**Mus musculus Msh6, DNA mismatch repair protein Msh6 (entries 1 to 178 of 357)**

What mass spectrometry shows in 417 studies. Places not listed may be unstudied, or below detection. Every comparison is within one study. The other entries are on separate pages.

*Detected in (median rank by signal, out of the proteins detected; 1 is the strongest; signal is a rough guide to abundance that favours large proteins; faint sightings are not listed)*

- gastruloids	#120 of 5000 (1 study)
- spermatogonia	#160 of 5900 (2 studies, 92 to 230)
- LLC cells	#200 of 5500 (1 study)
- lymph node T cells	#240 of 7000 (1 study)
- CGR8 cells	#250 of 6000 (1 study)
- ML-1 cells	#270 of 7000 (1 study)
- MH22a cells	#250 of 6300 (1 study)
- spermatocytes	#290 of 7000 (1 study)
- embryo head	#300 of 7400 (1 study)
- embryonic stem cells	#270 of 4900 (26 studies, middle half 140 to 390)
- Pfa1 cells	#260 of 4100 (1 study)
- KPK cells	#260 of 3700 (1 study)
- Th2 cells	#430 of 7200 (2 studies, 290 to 570)
- somites	#450 of 7500 (1 study)
- posterior presomitic mesoderm	#460 of 7400 (1 study)
- pluripotent stem cells	#450 of 7000 (1 study)
- anterior presomitic mesoderm	#480 of 7500 (1 study)
- neocortex	#400 of 5100 (1 study)
- blood progenitor cells	#540 of 8300 (1 study)
- B16 cells	#460 of 5600 (1 study)
- thymus	#600 of 7800 (3 studies, 220 to 840)
- B16-F10 cells	#580 of 7400 (1 study)
- head	#540 of 5800 (1 study)
- activated CD4+ T cells	#490 of 4600 (2 studies, 440 to 530)
- bone marrow pro/pre-B cells	#460 of 4200 (1 study)
- KP-1 cells	#460 of 3600 (1 study)
- retinal progenitor cells	#580 of 4700 (1 study)
- Hoxb8-FL cells	#430 of 2600 (1 study)
- lung adenocarcinoma cells	#630 of 5500 (1 study)
- induced regulatory T cells	#540 of 3800 (1 study)
- activated splenocytes	#640 of 5000 (1 study)
- blastocyst	#590 of 4300 (4 studies, 520 to 960)
- bone marrow inflammatory monocytes	#740 of 6700 (1 study)
- neural stem cells	#560 of 3600 (4 studies, 310 to 1700)
- T cells	#760 of 6100 (3 studies, 330 to 1000)
- Ba/F3 cells	#680 of 4900 (3 studies, 600 to 720)
- cytotoxic T cells	#810 of 6600 (5 studies, 680 to 1000)
- preCFU-E bone marrow progenitors	#680 of 4400 (1 study)
- BMA3.1A7 cells	#770 of 5500 (1 study)
- Hepa 1-6 cells	#940 of 7800 (1 study)
- cortical neurons (Mus musculus with West Nile virus)	#740 of 4800 (1 study)
- MutuDC cells	#870 of 6400 (1 study)
- MEF cells	#770 of 5100 (1 study)
- preMegE bone marrow progenitors	#710 of 4200 (1 study)
- T-cell blasts	#720 of 4100 (1 study)
- embryo	#840 of 5400 (2 studies, 360 to 1300)
- activated B cells	#1000 of 7800 (2 studies, 990 to 1000)
- kidney medullary cells	#770 of 4200 (1 study)
- spinal cord neural stem cells	#880 of 5400 (1 study)
- γδT17 cells	#970 of 6100 (1 study)
- naive CD4+ T cells	#780 of 3800 (3 studies, 740 to 1300)
- lineage-negative bone marrow cells	#800 of 4000 (1 study)
- CD4+ T cells	#1100 of 6600 (8 studies, middle half 910 to 1200)
- muscle satellite cells	#680 of 2700 (1 study)
- E0771 cells	#1000 of 6000 (1 study)
- B cells	#1000 of 6000 (3 studies, 250 to 1500)
- spleen B cells	#1000 of 5900 (2 studies, 980 to 1100)
- hematopoietic progenitor cells	#1100 of 6600 (1 study)
- mIMCD-3 cells	#950 of 5100 (2 studies, 870 to 1000)
- N9 microglia	#1100 of 6300 (1 study)
- Th17 cells	#930 of 4600 (2 studies, 640 to 1200)
- LM3 cells	#1000 of 5800 (1 study)
- leukemia stem cells	#1100 of 6100 (2 studies)
- Hoxb8 progenitor cells	#970 of 4800 (1 study)
- AML cells	#1100 of 5600 (1 study)
- naive CD8+ T cells	#990 of 4700 (2 studies, 890 to 1100)
- Pfa1 embryonic fibroblasts	#760 of 2800 (1 study)
- neural progenitor cells	#1100 of 4600 (2 studies, 740 to 1400)
- CD8+ T cells	#1300 of 6500 (15 studies, middle half 870 to 1600)
- skin fibroblasts	#1200 of 5400 (1 study)
- neuroblastoma tumor	#1400 of 8200 (2 studies, 1200 to 1700)
- CLU177 cells	#1000 of 4100 (1 study)
- colon epithelial cells	#1200 of 5800 (4 studies, 760 to 3200)
- mini-oocytes	#1300 of 6000 (1 study)
- fibroblasts	#1300 of 6400 (2 studies, 770 to 1900)
- IMG microglial cells	#1500 of 7700 (2 studies, 1300 to 1700)
- NSC-34 cells	#1300 of 6300 (1 study)
- tail tendon	#820 of 2300 (1 study)
- cortical GFP-negative cells	#1100 of 3900 (2 studies, 750 to 1400)
- embryonic fibroblasts	#1400 of 6400 (21 studies, middle half 940 to 1800)
- spinal cord stem cell cultures	#1200 of 4900 (1 study)
- spinal cord macrophages	#1600 of 8400 (1 study)
- immortalized macrophages	#1200 of 4900 (1 study)
- NIH-3T3 cells	#1200 of 4600 (8 studies, middle half 980 to 1400)
- morula	#1000 of 3500 (2 studies)
- activated T cells	#840 of 2300 (1 study)
- iKras PDAC cells	#1300 of 5100 (1 study)
- lung tumor-derived cells	#770 of 1800 (1 study)
- late 1-cell embryo	#1300 of 5200 (2 studies, 1200 to 1500)
- pre-B cells	#1000 of 3000 (2 studies, 780 to 1200)
- lung tumor	#1400 of 5000 (2 studies, 360 to 2300)
- 8-cell embryo	#1200 of 3900 (2 studies)
- embryonic cerebral cortex	#1500 of 6200 (2 studies, 1200 to 1800)
- podocytes	#1700 of 7400 (1 study)
- J774A.1 cells	#1500 of 5900 (1 study)
- late 2-cell embryo	#1400 of 5200 (2 studies, 1300 to 1500)
- testis	#1600 of 6600 (6 studies, 430 to 2400)
- MII oocytes	#1400 of 5200 (2 studies, 1400 to 1500)
- RAW264.7 cells	#1400 of 5100 (4 studies, 630 to 2500)
- spleen T cells	#1100 of 3300 (1 study)
- bone marrow monocytes	#1300 of 4100 (1 study)
- intestinal organoids	#1500 of 5300 (2 studies, 1200 to 1800)
- hepatoma cells	#1900 of 8600 (1 study)
- inhibitory forebrain neurons	#1300 of 3800 (1 study)
- fetal liver HSPCs	#1300 of 3800 (1 study)
- GT1-7 cells	#1300 of 3700 (1 study)
- immortalized bone marrow-derived macrophages	#1500 of 5100 (3 studies, 1100 to 2800)
- ovary	#1800 of 6900 (2 studies, 1700 to 1800)
- MPC3 cells	#1100 of 2500 (1 study)
- spleen	#1700 of 6300 (12 studies, middle half 1400 to 2100)
- colon epithelium (Mus musculus with Citrobacter rodentium)	#1700 of 6300 (1 study)
- 4-cell embryo	#1300 of 3600 (2 studies, 1300 to 1400)
- hematopoietic stem cells	#870 of 1500 (3 studies, 430 to 1200)
- hepatocytes	#1900 of 7100 (2 studies, 920 to 2800)
- Hoxb8-derived neutrophils	#1400 of 3900 (1 study)
- round spermatids	#1800 of 6100 (2 studies, 1200 to 2300)
- C2C12 cells	#1800 of 6100 (2 studies, 1600 to 1900)
- Neuro-2a cells	#1900 of 6900 (3 studies, 1800 to 3600)
- pancreatic cancer organoids	#1700 of 5100 (1 study)
- BV-2 cells	#1900 of 6100 (4 studies, 1300 to 2600)
- cortical astrocytes	#1900 of 6500 (1 study)
- cardiac outflow tract	#1900 of 6200 (1 study)
- cortical projection neurons	#930 of 1400 (1 study)
- pancreatic cancer cells	#2100 of 7100 (1 study)
- small cell lung cancer cells	#2000 of 5700 (1 study)
- MIN6 cells	#2000 of 5600 (2 studies, 1400 to 2600)
- paw skin	#2300 of 6900 (2 studies, 1800 to 2700)
- colon (Mus musculus with Citrobacter rodentium)	#1900 of 4700 (1 study)
- intestinal crypts	#1700 of 3800 (2 studies, 1100 to 2300)
- pancreatic epithelial cells	#2000 of 5400 (1 study)
- bone marrow	#1900 of 4400 (4 studies, 1200 to 2200)
- forebrain excitatory neurons	#1900 of 4700 (1 study)
- forebrain	#2400 of 7600 (1 study)
- femur	#2200 of 6200 (1 study)
- 1-cell embryo	#1400 of 2500 (1 study)
- full-grown oocytes	#1800 of 4200 (1 study)
- RIL-175 cells	#1300 of 1900 (1 study)
- cortical thymic epithelial cells	#1600 of 2900 (1 study)
- forearm bone	#2300 of 6400 (1 study)
- oocytes	#1300 of 2000 (3 studies, 740 to 1600)
- bEnd.3 cells	#2200 of 5300 (2 studies, 1900 to 2400)
- AML12 cells	#1900 of 4100 (3 studies, 1900 to 2100)
- natural killer cells	#2000 of 4600 (2 studies, 2000 to 2100)
- 2-cell embryo	#1400 of 2200 (1 study)
- tenocytes	#2400 of 6200 (1 study)
- intestinal epithelial cells	#2600 of 7300 (1 study)
- preosteoclasts	#2300 of 5600 (1 study)
- CT26 cells	#1400 of 2100 (1 study)
- NCU10K cells	#1800 of 3600 (1 study)
- muscle stem cells	#2300 of 5800 (2 studies, 1700 to 3000)
- bone marrow-derived macrophages	#2500 of 6300 (5 studies, 670 to 2900)
- neural retina	#2400 of 6200 (2 studies, 2000 to 2900)
- cortical neurons	#2300 of 5800 (6 studies, 1000 to 3500)
- pelvis	#2400 of 6100 (1 study)
- mast cells	#2500 of 6600 (1 study)
- cancer-associated fibroblasts	#2400 of 5500 (1 study)
- glomeruli	#3100 of 9700 (1 study)
- lens	#1800 of 3200 (1 study)
- mammary tumor cells	#1700 of 2700 (1 study)
- lung fibroblasts	#2700 of 7100 (1 study)
- primary myoblasts	#2500 of 6000 (1 study)
- colon	#3100 of 8800 (3 studies, 2100 to 3700)
- small intestine epithelium	#2200 of 4200 (2 studies, 2100 to 2300)
- ileum	#2700 of 6100 (1 study)
- astrocytes	#2800 of 6400 (2 studies, 2400 to 3100)
- oocytes and preimplantation embryos	#1800 of 2600 (1 study)
- retina	#2400 of 4800 (7 studies, 200 to 3600)
- lung neutrophils	#2300 of 4200 (1 study)
- bone marrow neutrophils	#2300 of 4000 (3 studies, 1800 to 2300)
- granulosa cells	#2000 of 3200 (1 study)
- marginal zone B cells	#2500 of 4900 (1 study)
- splenic marginal zone B cells	#2500 of 4900 (1 study)
- nucleus pulposus	#2400 of 4300 (1 study)
- kidney	#3100 of 6800 (7 studies, 1700 to 5200)
- distal colon	#3000 of 6000 (1 study)
- blood myeloid cells	#3000 of 6000 (1 study)
- liver	#3100 of 6400 (30 studies, middle half 1800 to 4300)
- liver endothelial cells	#2500 of 4100 (1 study)